== Hordeum vulgare A0A287L780 (Malate dehydrogenase) ==

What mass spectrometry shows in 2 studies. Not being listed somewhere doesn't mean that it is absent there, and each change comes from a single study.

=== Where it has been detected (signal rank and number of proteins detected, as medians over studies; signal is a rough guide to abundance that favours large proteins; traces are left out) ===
• root	#110 of 1900 (1 study)
• shoot	#120 of 1800 (1 study)
• root tip	#1100 of 3900 (1 study)